Title: Integrin alpha-3 (ITGA3) in Homo sapiens (entries 1 to 288 of 864)

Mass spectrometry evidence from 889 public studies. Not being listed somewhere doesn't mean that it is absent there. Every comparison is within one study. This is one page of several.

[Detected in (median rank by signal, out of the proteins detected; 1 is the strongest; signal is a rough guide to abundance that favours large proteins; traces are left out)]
CaOV3 cells — no. 78 of 5000 (1 study)
proximal tubular epithelial cells — no. 110 of 6400 (1 study)
giant cell tumor of bone cells — no. 130 of 7000 (1 study)
SaOS-2 cells — no. 220 of 7000 (1 study)
MDA-MB-435 cells — no. 120 of 2000 (1 study)
astrocytes (Homo sapiens with Severe acute respiratory syndrome coronavirus 2) — no. 210 of 5600 (1 study)
astrocytes (Homo sapiens with Human immunodeficiency virus 1 with Severe acute respiratory syndrome coronavirus 2) — no. 210 of 5600 (1 study)
QH cells — no. 180 of 3500 (1 study)
HBLAK cells — no. 150 of 2400 (1 study)
U251 cells — no. 230 of 5400 (3 studies, 190 to 720)
bone marrow stromal stem cells — no. 190 of 3700 (1 study)
hTERT RPE-1 cells — no. 260 of 7100 (3 studies, 190 to 360)
DU145 cells — no. 250 of 6200 (2 studies, 160 to 350)
glioblastoma stem cells — no. 180 of 2900 (2 studies, 110 to 250)
glomeruli — no. 120 of 1200 (4 studies, 61 to 160)
RMG-1 cells — no. 170 of 2500 (1 study)
SKOV3-IP1 cells — no. 280 of 6300 (1 study)
bladder cancer cell lines — no. 250 of 4900 (1 study)
N/TERT-1 keratinocytes — no. 300 of 6900 (1 study)
MDA-MB-231-LM2 cells — no. 270 of 5600 (1 study)
glioma stem cells — no. 310 of 7000 (3 studies, 270 to 2200)
pericytes — no. 320 of 6500 (1 study)
pericytes (Homo sapiens with Severe acute respiratory syndrome coronavirus 2) — no. 320 of 6500 (1 study)
PEO1 cells — no. 330 of 6300 (1 study)
ARPE-19 cells — no. 330 of 6600 (2 studies, 160 to 510)
pericytes (Homo sapiens with Human immunodeficiency virus 1 with Severe acute respiratory syndrome coronavirus 2) — no. 330 of 6500 (1 study)
renal proximal tubular epithelial cells (Homo sapiens with BK polyomavirus) — no. 360 of 7500 (1 study)
glomerulus — no. 170 of 1600 (6 studies, 78 to 240)
HSMM-C3 cells — no. 280 of 4100 (1 study)
limbal epithelial stem cells — no. 280 of 4100 (1 study)
renal proximal tubular epithelial cells — no. 390 of 7500 (1 study)
HFE145 cells — no. 220 of 2400 (1 study)
A549 cells (Homo sapiens with Human adenovirus C serotype 5) — no. 340 of 5600 (1 study)
astrocytes — no. 290 of 4000 (3 studies, 190 to 520)
LPS141 cells — no. 370 of 6600 (1 study)
JHOC-5 cells — no. 390 of 6900 (2 studies, 220 to 560)
kidney tubular epithelial cells — no. 480 of 9200 (1 study)
KGN cells — no. 320 of 4100 (3 studies, 300 to 420)
SW1990 cells — no. 430 of 7000 (1 study)
triple-negative breast cancer cells — no. 250 of 2300 (1 study)
urothelial tumor cells — no. 320 of 3700 (1 study)
HMC3 cells — no. 480 of 8100 (2 studies, 290 to 680)
SK-N-SH cells (Homo sapiens with Severe acute respiratory syndrome coronavirus 2) — no. 360 of 4600 (1 study)
low-grade serous ovarian carcinoma cell lines — no. 400 of 5500 (1 study)
LX-2 cells — no. 470 of 7300 (2 studies, 240 to 690)
RPTEC/TERT1 cells — no. 330 of 3300 (2 studies, 280 to 370)
pancreatic stellate cells — no. 370 of 4200 (1 study)
VM-Cub-1 cells — no. 280 of 2400 (1 study)
ACHN cells — no. 330 of 3400 (1 study)
CHP-212 cells — no. 250 of 1900 (1 study)
RPE1 cells — no. 310 of 3000 (6 studies, 140 to 560)
SK-OV-3 cells — no. 360 of 3900 (5 studies, 130 to 710)
SK-N-SH cells — no. 330 of 3300 (1 study)
amniotic fluid cells — no. 300 of 2700 (1 study)
ES-2 cells — no. 410 of 4800 (1 study)
H441 cells — no. 510 of 7600 (3 studies, 490 to 830)
iPSC-derived astrocytes — no. 500 of 6800 (4 studies, 370 to 590)
hepatic stellate cells — no. 490 of 6400 (1 study)
U-87 MG cells — no. 440 of 5200 (4 studies, 180 to 1200)
RCC4 cells — no. 490 of 6300 (1 study)
GAMG cells — no. 520 of 7000 (2 studies, 450 to 590)
KURAMOCHI cells — no. 450 of 5100 (1 study)
podocytes — no. 330 of 2700 (2 studies, 300 to 350)
H4 cells — no. 460 of 5100 (1 study)
PC-3 cells — no. 510 of 6400 (9 studies, middle half 420 to 590)
SNU-423 cells — no. 550 of 6600 (1 study)
H1299 cells — no. 580 of 7300 (3 studies, 280 to 730)
MDA-MB-231 cells — no. 450 of 4300 (36 studies, middle half 330 to 580)
Calu-3 cells — no. 590 of 7400 (2 studies, 500 to 690)
SCC-25 cells — no. 400 of 3300 (1 study)
EGI-1 cells — no. 540 of 5800 (1 study)
MFM223 and MDA-MB-231 cells — no. 600 of 6900 (1 study)
SCaBER cells — no. 530 of 5400 (1 study)
iPSC-derived endothelial cells — no. 600 of 6700 (1 study)
skin dermal-epidermal junction — no. 220 of 920 (1 study)
BEAS-2B cells — no. 540 of 5100 (2 studies, 300 to 770)
HUVEC-CS cells — no. 580 of 5900 (1 study)
HPNE cells — no. 530 of 4900 (1 study)
cultured breast cell line — no. 630 of 6900 (1 study)
Patu-T cells — no. 400 of 2800 (1 study)
pancreatic cancer cell lines — no. 460 of 3500 (1 study)
Caki-2 cells — no. 450 of 3300 (1 study)
thoracic aorta — no. 650 of 6800 (1 study)
SK-N-SH cells (Homo sapiens with West Nile virus) — no. 450 of 3200 (1 study)
SK-N-SH cells (Homo sapiens with Japanese encephalitis virus) — no. 450 of 3200 (1 study)
neuroblastoma cells — no. 230 of 800 (1 study)
olfactory neuroepithelial cells — no. 440 of 2900 (1 study)
LM2 cells — no. 700 of 7400 (1 study)
gingival epithelial cells — no. 280 of 1100 (1 study)
Calu-3 cells (Homo sapiens with Severe acute respiratory syndrome coronavirus 2) — no. 710 of 7400 (4 studies, 360 to 1500)
luminal progenitor cells — no. 630 of 5800 (1 study)
bile duct — no. 560 of 4600 (1 study)
HT-1080 cells — no. 600 of 5000 (5 studies, 240 to 690)
A549 cells — no. 670 of 6200 (32 studies, middle half 550 to 1000)
A549-hACE2 cells (Homo sapiens with Severe acute respiratory syndrome coronavirus 2) — no. 710 of 6700 (1 study)
bronchial epithelial cells (Homo sapiens with Severe acute respiratory syndrome coronavirus 2) — no. 640 of 5400 (1 study)
T24 cells — no. 700 of 6400 (2 studies, 450 to 950)
SK-HEP-1 cells — no. 530 of 3600 (1 study)
intrahepatic cholangiocarcinoma cell lines — no. 460 of 2700 (1 study)
A549 cells (Homo sapiens with Influenza A virus) — no. 750 of 7100 (4 studies, 730 to 1500)
inner limiting membrane — no. 230 of 670 (1 study)
A549-hACE2 cells — no. 740 of 6700 (1 study)
bone marrow stromal cells — no. 480 of 2800 (2 studies, 420 to 550)
breast cell lines — no. 440 of 2300 (1 study)
ovarian clear cell carcinoma cells — no. 720 of 6100 (1 study)
skin tumor — no. 760 of 6500 (1 study)
urothelial tumoroids — no. 580 of 3800 (1 study)
HBEC3-KT cells — no. 660 of 4600 (1 study)
CuFi-5 cells — no. 590 of 3700 (1 study)
epidermal keratinocytes — no. 530 of 2900 (3 studies, 170 to 1500)
IMR-90 cells — no. 850 of 7500 (1 study)
Panc 10.05 cells — no. 730 of 5500 (1 study)
osteoblasts — no. 830 of 7100 (1 study)
A431 cells — no. 780 of 6200 (4 studies, 500 to 1400)
enteroids — no. 790 of 6300 (1 study)
H226 cells — no. 560 of 3100 (1 study)
ERα-CALUX cells — no. 680 of 4700 (1 study)
valve interstitial cells — no. 870 of 7600 (1 study)
bronchial epithelial cells (Homo sapiens with Severe acute respiratory syndrome-related coronavirus) — no. 750 of 5400 (1 study)
metastatic pancreatic ductal adenocarcinoma tumor — no. 850 of 7000 (1 study)
EA.hy926 cells — no. 910 of 7900 (2 studies, 790 to 1000)
fibroblasts (Homo sapiens with Murine respirovirus) — no. 880 of 7300 (1 study)
hCMEC/D3 cells — no. 770 of 5500 (2 studies, 560 to 980)
BJ-5ta cells — no. 840 of 6400 (1 study)
lung airway cells — no. 400 of 1500 (1 study)
myoblasts (Homo sapiens with Zika virus) — no. 600 of 3300 (1 study)
MCF10A cells — no. 710 of 4500 (10 studies, middle half 640 to 970)
placenta barrier model — no. 890 of 7000 (1 study)
U2OS cells — no. 740 of 4800 (20 studies, middle half 630 to 1000)
A549 cells (Homo sapiens with Influenza B virus) — no. 790 of 5300 (1 study)
A549 cells (Homo sapiens with Severe acute respiratory syndrome coronavirus 2) — no. 690 of 4100 (4 studies, 490 to 1100)
1321N1 cells — no. 1100 of 11000 (1 study)
Panc-1 cells — no. 820 of 5600 (8 studies, middle half 580 to 1100)
keratinocytes — no. 700 of 4100 (6 studies, 240 to 1100)
HFFF2 cells — no. 910 of 6700 (1 study)
786-O cells — no. 450 of 1600 (3 studies, 72 to 790)
bronchial epithelial cells — no. 690 of 3700 (3 studies, 380 to 1000)
internal thoracic artery endothelial cells — no. 630 of 3000 (1 study)
SU.86.86 cells — no. 1000 of 7900 (1 study)
dermal lymphatic endothelial cells — no. 780 of 4600 (1 study)
adipose tissue mast cells — no. 630 of 3000 (1 study)
H292 cells — no. 480 of 1700 (1 study)
HCC38 cells — no. 360 of 960 (1 study)
temporal artery — no. 760 of 4200 (1 study)
pancreatic cancer cells — no. 980 of 7000 (2 studies, 840 to 1100)
3D bone model — no. 680 of 3300 (1 study)
epiretinal membrane — no. 400 of 1200 (1 study)
choroid plexus organoids — no. 940 of 6300 (1 study)
dermal microvascular endothelial cells — no. 960 of 6700 (2 studies, 360 to 1600)
carotid atherosclerotic plaque — no. 650 of 3000 (2 studies, 520 to 780)
occipital artery — no. 770 of 4200 (1 study)
iris — no. 630 of 2800 (1 study)
craniopharyngioma — no. 740 of 3600 (1 study)
MRC-5 cells (Homo sapiens with Simian adenovirus Y25 with Severe acute respiratory syndrome coronavirus 2) — no. 940 of 5900 (1 study)
jejunal enteroids — no. 1000 of 6700 (1 study)
aortic smooth muscle cells — no. 890 of 5300 (1 study)
carotid artery — no. 570 of 2200 (1 study)
SK-MEL-147 cells — no. 1100 of 8000 (1 study)
mesangial cells — no. 1000 of 6800 (1 study)
liver endothelial cells — no. 1200 of 8400 (1 study)
colon goblet cells — no. 1000 of 6800 (1 study)
Huh7 cells — no. 1000 of 6700 (4 studies, 780 to 3100)
UM-UC-3 cells — no. 810 of 4100 (2 studies, 540 to 1100)
SNU-C5 cells (Homo sapiens with Escherichia coli) — no. 1200 of 9100 (1 study)
colon cancer cells — no. 1000 of 6100 (1 study)
endothelial cells — no. 660 of 2700 (2 studies, 350 to 970)
LN-229 cells — no. 580 of 2000 (2 studies, 290 to 870)
MD55A3 cells — no. 1100 of 7700 (1 study)
OKF6/TERT1 cells — no. 850 of 4100 (1 study)
liver sinusoidal endothelial cells — no. 1100 of 6800 (1 study)
HCC1937 cells — no. 850 of 4100 (1 study)
PNT1A cells — no. 970 of 5300 (1 study)
olfactory mucosa — no. 770 of 3300 (1 study)
SNU-C5 cells — no. 1200 of 8000 (1 study)
CFPAC-1 cells — no. 630 of 2200 (2 studies, 620 to 650)
HSC-6 cells — no. 770 of 3200 (1 study)
intracellular in epithelial cells (Pseudomonas aeruginosa with Homo sapiens) — no. 890 of 4200 (1 study)
cervical squamous cell carcinoma cells — no. 1100 of 6300 (1 study)
Caki-1 cells — no. 640 of 2200 (3 studies, 420 to 990)
A549 cells (Homo sapiens with Simian adenovirus Y25 with Severe acute respiratory syndrome coronavirus 2) — no. 1100 of 6400 (1 study)
HFF-1 cells (Homo sapiens with Human betaherpesvirus 5) — no. 980 of 5100 (1 study)
HCT116 cells — no. 1000 of 5400 (32 studies, middle half 810 to 1300)
AC16 cells — no. 1100 of 6500 (2 studies, 1100 to 1200)
OVCAR-3 cells — no. 1200 of 7300 (3 studies, 790 to 1300)
HLE-B3 cells — no. 970 of 4600 (1 study)
cultured cancer cells — no. 1300 of 8300 (1 study)
H1975 cells — no. 790 of 3000 (1 study)
PL45 cells — no. 720 of 2500 (1 study)
PSN1 cells — no. 1400 of 8900 (1 study)
myoblasts — no. 760 of 2700 (2 studies, 590 to 930)
glioblastoma cells — no. 1200 of 6800 (4 studies, 140 to 2400)
SCC13 cells — no. 980 of 4400 (1 study)
NCI-H292 cells — no. 670 of 2000 (1 study)
HCT-15 cells — no. 1100 of 5900 (2 studies, 750 to 1500)
iPSC-derived myoblasts — no. 1100 of 5700 (1 study)
epidermis — no. 720 of 2300 (3 studies, 410 to 1400)
HCCLM3 cells — no. 1200 of 5800 (1 study)
cholangiocytes — no. 1300 of 7500 (1 study)
epidermis of skin equivalent — no. 920 of 3700 (1 study)
HGEK-16 gingival keratinocytes (Homo sapiens with Aggregatibacter actinomycetemcomitans) — no. 880 of 3300 (1 study)
lung microvascular endothelial cells — no. 1000 of 4600 (1 study)
thyroid gland — no. 990 of 4100 (2 studies, 840 to 1100)
N/TERT keratinocytes — no. 1100 of 4700 (1 study)
H1944 cells — no. 790 of 2700 (1 study)
cancer-associated fibroblasts — no. 1300 of 6700 (2 studies, 1200 to 1400)
skin fibroblasts — no. 1000 of 4500 (6 studies, 650 to 4800)
lung — no. 1000 of 4000 (8 studies, middle half 750 to 1400)
RT-112 cells — no. 800 of 2600 (2 studies, 450 to 1100)
skin mast cells — no. 850 of 2900 (1 study)
fibroblasts — no. 1200 of 5700 (6 studies, 480 to 2200)
NIH:OVCAR-3 cells — no. 1100 of 4900 (1 study)
hTERT-BJ-5ta fibroblasts — no. 770 of 2300 (1 study)
cancer cell lines — no. 1300 of 6600 (1 study)
colon organoids — no. 1200 of 5400 (2 studies, 430 to 1900)
cardiac endothelial cells — no. 1500 of 8400 (1 study)
A-498 cells — no. 1200 of 5300 (2 studies, 440 to 1900)
BxPC-3 cells — no. 940 of 3300 (3 studies, 490 to 940)
RERF-LC-KJ cells — no. 930 of 3300 (1 study)
iPSC-derived astrocytes (Homo sapiens with JC polyomavirus) — no. 1400 of 7600 (1 study)
NCH82 cells — no. 830 of 2600 (1 study)
kidney tubules — no. 1100 of 5000 (1 study)
infrarenal aorta — no. 790 of 2300 (1 study)
DLD-1 cells — no. 1200 of 5200 (6 studies, 1000 to 1800)
HK-2 cells (Homo sapiens with Severe acute respiratory syndrome coronavirus 2) — no. 1100 of 4300 (1 study)
HFFF-TERT fibroblasts (Homo sapiens with Vaccinia virus) — no. 1400 of 6900 (2 studies, 1100 to 1600)
HK-2 cells — no. 1100 of 4600 (2 studies, 760 to 1500)
KYSE-270 cells — no. 1500 of 8300 (1 study)
HFFF-TERT fibroblasts — no. 1400 of 6900 (2 studies, 1200 to 1500)
cardiac fibroblasts — no. 950 of 3200 (2 studies, 490 to 1400)
HFF-1 cells — no. 1200 of 4700 (4 studies, 920 to 1200)
WM239A cells — no. 1400 of 7200 (1 study)
HGEK-16 gingival keratinocytes — no. 940 of 3100 (1 study)
A549-ACE2 cells (Homo sapiens with Severe acute respiratory syndrome-related coronavirus) — no. 1300 of 5700 (1 study)
NCI-H1975 cells — no. 1300 of 5500 (2 studies, 920 to 1600)
C-28/I2 cells — no. 1100 of 3800 (1 study)
SNU-387 cells — no. 1400 of 6300 (2 studies, 1300 to 1400)
A549-ACE2 cells — no. 1300 of 5700 (3 studies, 720 to 2800)
BLM cells — no. 1500 of 7700 (1 study)
head and neck squamous cell carcinoma tumor — no. 1700 of 9200 (1 study)
A549-ACE2 cells (Homo sapiens with Severe acute respiratory syndrome coronavirus 2) — no. 1300 of 5700 (3 studies, 690 to 2600)
intestinal organoid monolayers (Homo sapiens with microbial community) — no. 1400 of 6300 (1 study)
Capan-2 cells — no. 850 of 2400 (3 studies, 700 to 920)
organotypic epidermis — no. 1400 of 6700 (1 study)
HFF-1 cells (Homo sapiens with Monkeypox virus) — no. 960 of 3000 (1 study)
HGEK-16 gingival keratinocytes (Homo sapiens with Aggregatibacter aphrophilus) — no. 1000 of 3300 (1 study)
143B cells — no. 1200 of 4500 (1 study)
EBC-1 cells — no. 1200 of 5000 (2 studies, 840 to 1700)
intestinal epithelial cell monolayers — no. 1300 of 5500 (1 study)
1BR3-hTERT cells — no. 1500 of 7400 (1 study)
femoral artery — no. 1100 of 3600 (1 study)
low-grade serous ovarian cancer cells — no. 1000 of 3400 (1 study)
HGEK-16 gingival keratinocytes (Homo sapiens with Aggregatibacter aphrophilus with Aggregatibacter actinomycetemcomitans) — no. 1000 of 3300 (1 study)
bone marrow mesenchymal stem cells — no. 1100 of 4000 (3 studies, 1000 to 1200)
SK-MEL-28 cells — no. 1900 of 11000 (1 study)
lung adenocarcinoma — no. 1300 of 4800 (2 studies, 550 to 2000)
anterior lens capsule — no. 1300 of 5500 (1 study)
HaCaT cells — no. 1300 of 4900 (6 studies, 1100 to 3100)
JSQ-3 cells — no. 1000 of 3300 (1 study)
bone marrow mesenchymal stromal cells — no. 1300 of 4800 (2 studies, 1200 to 1400)
myotubes — no. 930 of 2500 (3 studies, 530 to 1300)
neuroepithelial stem cells — no. 1100 of 3200 (1 study)
retinal pigment epithelium — no. 1600 of 7100 (1 study)
NCI-H1568 cells — no. 1600 of 7200 (1 study)
kidney endothelial cells — no. 1700 of 8500 (1 study)
coronary artery endothelial cells — no. 1200 of 3900 (4 studies, 190 to 1600)
kidney cortex — no. 1500 of 6200 (1 study)
SQ20B cells — no. 1100 of 3200 (1 study)
K029A cells — no. 1500 of 6300 (1 study)
HPDE cells — no. 960 of 2500 (1 study)
granulosa cells — no. 1400 of 5700 (1 study)
colorectal cancer organoids — no. 1500 of 6400 (1 study)
dermal fibroblasts — no. 1400 of 5300 (10 studies, middle half 1100 to 1700)
SW480 cells — no. 1600 of 6900 (7 studies, 820 to 3200)
SUM159PT cells — no. 1400 of 5600 (6 studies, 330 to 2000)
aortic endothelial cells — no. 1500 of 6100 (2 studies, 1100 to 2000)
HT-29 cells — no. 1700 of 7500 (5 studies, 160 to 2200)
osteosarcoma cells — no. 1700 of 7100 (1 study)
BT-474 cells — no. 1500 of 5600 (3 studies, 1400 to 3000)
skin organoid epidermis — no. 1700 of 7100 (1 study)
A375 cells — no. 1500 of 5900 (12 studies, middle half 1400 to 2100)
pancreatic stroma — no. 1500 of 5300 (1 study)
HepaRG cells — no. 940 of 2200 (3 studies, 640 to 1000)
aortic valve — no. 1200 of 3800 (1 study)
MelJuSo cells — no. 1400 of 5000 (2 studies, 1000 to 1800)
adrenal gland — no. 1600 of 6300 (3 studies, 1200 to 2000)
umbilical vein endothelial cells — no. 1500 of 5600 (4 studies, 440 to 2500)
placental villi — no. 1200 of 3200 (1 study)
SW1710 cells — no. 1000 of 2500 (1 study)